Small molecules in raw spinach leaves (Spinacia oleracea, Bloomsdale) by negative-mode LC-MS

Bloomsdale spinach bought at grocery stores was rinsed, chopped, freeze-dried and powdered, then analysed by reversed-phase LC-MS in negative ion mode. Spinach is a leafy vegetable known for accumulating oxalate and plant steroid hormones called phytoecdysteroids.

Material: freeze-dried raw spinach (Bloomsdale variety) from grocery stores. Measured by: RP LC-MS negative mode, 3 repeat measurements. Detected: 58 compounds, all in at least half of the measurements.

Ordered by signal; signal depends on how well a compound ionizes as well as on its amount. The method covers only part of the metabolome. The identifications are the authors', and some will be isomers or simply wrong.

1. Oxalic acid
2. Citric acid
3. 20-Hydroxyecdysone
4. Aconitic acid
5. Histidine
6. Raffinose
7. 3-Hydroxydecanoic acid
8. FA 7:0
9. Pantothenic acid
10. Indoleacetylaspartic acid
11. Digalactosylglycerol (tentative)
12. Galactosylglycerol
13. 2-Aminoadipic acid
14. FA 18:3
15. Ethyl beta-glucopyranoside
16. FA 16:3
17. Butyric acid or Isobutyric acid — found in 2 of 3
18. Uridine
19. N-Acetyltryptophan
20. Phosphoethanolamine
21. FA 6:0
22. 4-Hydroxycinnamic acid
23. Kynurenic acid
24. N-Acetylmethionine
25. Methyl glucopyranoside
26. 2-Methylcitric acid or Homocitric acid
27. Salicylate glucoside
28. Ferulic acid
29. 3-Hydroxyoctanoic acid
30. O-Sulfotyrosine
31. N6-Acetyllysine
32. Glycerol
33. N-Acetyltyrosine
34. FMN
35. Oleoyl ethanolamide
36. N6-Carbamoylthreonyladenosine
37. Pantetheine
38. N-Acetylisoleucine
39. 2-Hydroxynervonic acid (tentative)
40. FA 22:1
41. S-Adenosylhomocysteine
42. 4-Hydroxybenzoic acid
43. 6-Oxopiperidine-2-carboxylic acid
44. Coniferin
45. Xanthosine
46. Thymine
47. 3-Hydroxyhexanoic acid
48. N-Acetylphenylalanine
49. N-Acetylleucine
50. cis-Urocanic acid
51. SQMG 16:0 (tentative)
52. Pantoic acid
53. DGMG 16:0 (tentative)
54. 3-(3-Amino-3-carboxypropyl)uridine (tentative)
55. N-Acetylvaline
56. FA 20:2
57. N6-Succinyladenosine
58. 5,6-Dihydrouridine

Oxalic acid gives the strongest signal, in line with spinach's well-known oxalate content, and 20-hydroxyecdysone, the main phytoecdysteroid of spinach, ranks third. Galactolipid breakdown products such as galactosylglycerol and a sulfoquinovosyl monoacylglycerol reflect the chloroplast membranes of leaf tissue.